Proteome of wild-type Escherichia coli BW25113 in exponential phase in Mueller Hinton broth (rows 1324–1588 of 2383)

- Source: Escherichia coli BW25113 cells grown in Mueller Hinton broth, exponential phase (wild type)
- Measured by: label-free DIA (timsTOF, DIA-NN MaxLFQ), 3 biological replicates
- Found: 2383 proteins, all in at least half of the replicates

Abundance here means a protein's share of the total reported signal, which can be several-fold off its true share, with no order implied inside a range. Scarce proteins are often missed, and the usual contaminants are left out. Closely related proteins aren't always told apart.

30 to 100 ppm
Gene name	Name
aas	Bifunctional protein Aas
ahr	Aldehyde reductase Ahr
alaA	Glutamate-pyruvate aminotransferase AlaA
alr	Alanine racemase, biosynthetic
ansB	L-asparaginase 2
apaH	Bis(5'-nucleosyl)-tetraphosphatase [symmetrical]
argP	HTH-type transcriptional regulator ArgP
aroD	3-dehydroquinate dehydratase
aroF	Phospho-2-dehydro-3-deoxyheptonate aldolase, Tyr-sensitive
atoC	Regulatory protein AtoC
atpB	ATP synthase subunit a
avtA	Valine--pyruvate aminotransferase
baeR	Transcriptional regulatory protein BaeR
barA	Signal transduction histidine-protein kinase BarA
bcsE	Cyclic di-GMP binding protein BcsE
btsR	Transcriptional regulatory protein BtsR
cbpA	Curved DNA-binding protein
cmoM	tRNA 5-carboxymethoxyuridine methyltransferase
codA	Cytosine deaminase
cpxA	Sensor histidine kinase CpxA
cydC	Glutathione/L-cysteine transport system ATP-binding/permease protein CydC
cysH	Phosphoadenosine 5'-phosphosulfate reductase
cysP	Thiosulfate-binding protein
cytR	HTH-type transcriptional repressor CytR
dbpA	ATP-dependent RNA helicase DbpA
degS	Serine endoprotease DegS
dgcJ	Probable diguanylate cyclase DgcJ
dgoR	Galactonate operon transcriptional repressor
dgt	Deoxyguanosinetriphosphate triphosphohydrolase
dinJ	Antitoxin DinJ
djlA	Co-chaperone protein DjlA
dmsD	Tat proofreading chaperone DmsD
dnaE	DNA polymerase III subunit alpha
dsbG	Thiol:disulfide interchange protein DsbG
dusA	tRNA-dihydrouridine(20/20a) synthase
emtA	Endo-type membrane-bound lytic murein transglycosylase A
fadA	3-ketoacyl-CoA thiolase FadA
fadB	Fatty acid oxidation complex subunit alpha
fadD	Long-chain-fatty-acid--CoA ligase
fecE	Fe(3+) dicitrate transport ATP-binding protein FecE
fhuF	Ferric siderophore reductase
fimA	Type-1 fimbrial protein, A chain
fimC	Chaperone protein FimC
fiu	Catecholate siderophore receptor Fiu
flgA	Flagella basal body P-ring formation protein FlgA
flhD	Flagellar transcriptional regulator FlhD
fliI	Flagellum-specific ATP synthase
fliJ	Flagellar FliJ protein
fliP	Flagellar biosynthetic protein FliP
flxA	Protein FlxA
fpr	Flavodoxin/ferredoxin--NADP reductase
frmB	S-formylglutathione hydrolase FrmB
fruA	PTS system fructose-specific EIIB'BC component
fruB	Multiphosphoryl transfer protein
fruK	1-phosphofructokinase
ftsP	Cell division protein FtsP
fucR	L-fucose operon activator
galR	HTH-type transcriptional regulator GalR
gcd	Quinoprotein glucose dehydrogenase
ghrA	Glyoxylate/hydroxypyruvate reductase A
glcF	Glycolate oxidase iron-sulfur subunit
gldA	Glycerol dehydrogenase
glnG	DNA-binding transcriptional regulator NtrC
glpE	Thiosulfate sulfurtransferase GlpE
glsA1	Glutaminase 1
gltJ	Glutamate/aspartate import permease protein GltJ
gltL	Glutamate/aspartate import ATP-binding protein GltL
glxR	2-hydroxy-3-oxopropionate reductase
gph	Phosphoglycolate phosphatase
hcxB	Hydroxycarboxylate dehydrogenase B
hemE	Uroporphyrinogen decarboxylase
hemG	Protoporphyrinogen IX dehydrogenase [quinone]
hemN	Oxygen-independent coproporphyrinogen III oxidase
hha	Hemolysin expression-modulating protein Hha
hisB	Histidine biosynthesis bifunctional protein HisB
hisG	ATP phosphoribosyltransferase
hisI	Histidine biosynthesis bifunctional protein HisIE
hisP	Histidine/lysine/arginine/ornithine transport ATP-binding protein HisP
holE	DNA polymerase III subunit theta
hsdR	Type I restriction enzyme EcoKI endonuclease subunit
ilvA	L-threonine dehydratase biosynthetic IlvA
ilvI	Acetolactate synthase isozyme 3 large subunit
insE1/insE2/insE3/…	Transposase InsE for insertion sequence IS3A
ispE	4-diphosphocytidyl-2-C-methyl-D-erythritol kinase
lasT	Uncharacterized tRNA/rRNA methyltransferase LasT
lldR	Putative L-lactate dehydrogenase operon regulatory protein
lolC	Lipoprotein-releasing system transmembrane protein LolC
lplA	Lipoate-protein ligase A
lptF	Lipopolysaccharide export system permease protein LptF
lpxM	Lipid A biosynthesis myristoyltransferase
lsrB	Autoinducer 2-binding protein LsrB
macA	Macrolide export protein MacA
macB	Macrolide export ATP-binding/permease protein MacB
mak	Fructokinase
menC	o-succinylbenzoate synthase
metC	Cystathionine beta-lyase MetC
metE	5-methyltetrahydropteroyltriglutamate--homocysteine methyltransferase
mltA	Membrane-bound lytic murein transglycosylase A
mltB	Membrane-bound lytic murein transglycosylase B
moaC	Cyclic pyranopterin monophosphate synthase
modB	Molybdenum transport system permease protein ModB
modC	Molybdenum import ATP-binding protein ModC
modE	DNA-binding transcriptional dual regulator ModE
modF	ABC transporter ATP-binding protein ModF
mrdA	Peptidoglycan D,D-transpeptidase MrdA
mrdB	Peptidoglycan glycosyltransferase MrdB
mrr	Type IV methyl-directed restriction enzyme EcoKMrr
mscM	Miniconductance mechanosensitive channel MscM
mug	G/U mismatch-specific DNA glycosylase
murB	UDP-N-acetylenolpyruvoylglucosamine reductase
nagD	Ribonucleotide monophosphatase NagD
nanR	HTH-type transcriptional repressor NanR
napA	Periplasmic nitrate reductase
narH	Respiratory nitrate reductase 1 beta chain
narP	Nitrate/nitrite response regulator protein NarP
nlpA	Lipoprotein 28
nlpE	Lipoprotein NlpE
nlpI	Lipoprotein NlpI
nudF	ADP-ribose pyrophosphatase
nudI	Nucleoside triphosphatase NudI
nuoN	NADH-quinone oxidoreductase subunit N
pabA	Aminodeoxychorismate synthase component 2
pdhR	Pyruvate dehydrogenase complex repressor
pdxA	4-hydroxythreonine-4-phosphate dehydrogenase
pdxI	Pyridoxine 4-dehydrogenase
pepT	Peptidase T
phoQ	Sensor protein PhoQ
pncC	Nicotinamide-nucleotide amidohydrolase PncC
potB	Spermidine/putrescine transport system permease protein PotB
potC	Spermidine/putrescine transport system permease protein PotC
poxB	Pyruvate dehydrogenase [ubiquinone]
preT	NAD-dependent dihydropyrimidine dehydrogenase subunit PreT
prfA	Peptide chain release factor RF1
priB	Replication restart protein PriB
proP	Proline/betaine transporter
ptrA	Protease 3
purE	N5-carboxyaminoimidazole ribonucleotide mutase
purM	Phosphoribosylformylglycinamidine cyclo-ligase
purT	Formate-dependent phosphoribosylglycinamide formyltransferase
puuB	Gamma-glutamylputrescine oxidoreductase
pxpA	5-oxoprolinase subunit A
qmcA	Protein QmcA
qorA	Quinone oxidoreductase 1
queC	7-cyano-7-deazaguanine synthase
queE	7-carboxy-7-deazaguanine synthase
radA	DNA repair protein RadA
rarA	Replication-associated recombination protein A
rcnB	Nickel/cobalt homeostasis protein RcnB
rcsC	Sensor histidine kinase RcsC
recQ	ATP-dependent DNA helicase RecQ
relA	GTP pyrophosphokinase
rfaH	Transcription antitermination protein RfaH
rffG	dTDP-glucose 4,6-dehydratase 2
rffH	Glucose-1-phosphate thymidylyltransferase 2
rimI	[Ribosomal protein bS18]-alanine N-acetyltransferase
rimJ	[Ribosomal protein uS5]-alanine N-acetyltransferase
rlmG	Ribosomal RNA large subunit methyltransferase G
rlmH	Ribosomal RNA large subunit methyltransferase H
rph	Truncated inactive ribonuclease PH
rpoS	RNA polymerase sigma factor RpoS
rppH	RNA pyrophosphohydrolase
rseP	Regulator of sigma-E protease RseP
rsmE	Ribosomal RNA small subunit methyltransferase E
rspR	HTH-type transcriptional repressor RspR
rsxB	Ion-translocating oxidoreductase complex subunit B
ruvB	Holliday junction branch migration complex subunit RuvB
sapA	Probable ABC transporter periplasmic-binding protein SapA
sapD	Putrescine export system ATP-binding protein SapD
sbcB	Exodeoxyribonuclease I
sbcD	Nuclease SbcCD subunit D
selB	Selenocysteine-specific elongation factor
slyX	Protein SlyX
spoT	Bifunctional (p)ppGpp synthase/hydrolase SpoT
sseB	Protein SseB
surE	5'/3'-nucleotidase SurE
tamA	Translocation and assembly module subunit TamA
tdcB	L-threonine dehydratase catabolic TdcB
tesB	Acyl-CoA thioesterase 2
thiB	Thiamine-binding periplasmic protein
thiL	Thiamine-monophosphate kinase
tktB	Transketolase 2
trmH	tRNA (guanosine(18)-2'-O)-methyltransferase
trpB	Tryptophan synthase beta chain
trpR	Trp operon repressor
tyrA	T-protein
ubiC	Chorismate pyruvate-lyase
ubiF	3-demethoxyubiquinol 3-hydroxylase
ubiI	2-octaprenylphenol hydroxylase
ubiJ	Ubiquinone biosynthesis accessory factor UbiJ
uidR	HTH-type transcriptional regulator UidR
ulaR	HTH-type transcriptional regulator UlaR
ung	Uracil-DNA glycosylase
uspD	Universal stress protein D
uvrB	UvrABC system protein B
uxaA	Altronate dehydratase
uxaC	Uronate isomerase
waaA	3-deoxy-D-manno-octulosonic acid transferase
waaF	Lipopolysaccharide heptosyltransferase 2
waaJ	Lipopolysaccharide 1,2-glucosyltransferase
waaP	Lipopolysaccharide core heptose(I) kinase WaaP
waaS	Lipopolysaccharide core biosynthesis protein WaaS
waaY	Lipopolysaccharide core heptose(II) kinase WaaY
wecG	UDP-N-acetyl-D-mannosaminuronic acid transferase
xseA	Exodeoxyribonuclease 7 large subunit
yaeQ	Uncharacterized protein YaeQ
yahK	Aldehyde reductase YahK
yahO	Uncharacterized protein YahO
yaiL	Uncharacterized protein YaiL
yaiW	Uncharacterized protein YaiW
yajL	Protein/nucleic acid deglycase 3
ybaL	Putative cation/proton antiporter YbaL
ybbO	Uncharacterized oxidoreductase YbbO
ybbP	Uncharacterized ABC transporter permease YbbP
ybfE	Uncharacterized protein YbfE
ybjL	Putative transport protein YbjL
ybjS	Uncharacterized protein YbjS
ycaK	Uncharacterized NAD(P)H oxidoreductase YcaK
ycbX	Uncharacterized protein YcbX
yccF	Inner membrane protein YccF
yceI	Protein YceI
ycgN	UPF0260 protein YcgN
yciE	Protein YciE
ydcF	Protein YdcF
ydcI	Uncharacterized HTH-type transcriptional regulator YdcI
yeaG	Serine/threonine kinase YeaG
yeaY	Uncharacterized lipoprotein YeaY
yecD	Isochorismatase family protein YecD
yegP	UPF0339 protein YegP
yeiR	Zinc chaperone YeiR
yfaY	NMN amidohydrolase-like protein YfaY
yfbV	UPF0208 membrane protein YfbV
yfdI	Uncharacterized protein YfdI
yfeD	Uncharacterized protein YfeD
yfeY	Uncharacterized protein YfeY
yfgJ	Uncharacterized protein YfgJ
ygiB	UPF0441 protein YgiB
ygjR	Uncharacterized oxidoreductase YgjR
yhaJ	Probable HTH-type transcriptional regulator YhaJ
yhjG	AsmA family protein YhjG
yiaJ	DNA-binding transcriptional repressor YiaJ
yibF	Uncharacterized GST-like protein YibF
yibT	Uncharacterized protein YibT
yidA	Sugar phosphatase YidA
yidE	Putative transport protein YidE
yiiS	UPF0381 protein YiiS
yjbR	Uncharacterized protein YjbR
yjcH	Inner membrane protein YjcH
yjcZ	Uncharacterized protein YjcZ
yjdC	HTH-type transcriptional regulator YjdC
yjgM	Uncharacterized N-acetyltransferase YjgM
yjhH	Probable 2-dehydro-3-deoxy-D-pentonate aldolase YjhH
yjhU	Uncharacterized transcriptional regulator YjhU
yjjX	Inosine/xanthosine triphosphatase
ykgE	Uncharacterized protein YkgE
ymjA	Uncharacterized protein YmjA
yniB	Uncharacterized protein YniB
yoaC	Uncharacterized protein YoaC
yoaH	UPF0181 protein YoaH
ypeA	Acetyltransferase YpeA
ypfJ	Uncharacterized protein YpfJ
yqjC	Protein YqjC
yqjI	Transcriptional regulator YqjI
yrfF	Putative membrane protein IgaA homolog
zntA	Zinc/cadmium/lead-transporting P-type ATPase
zur	Zinc uptake regulation protein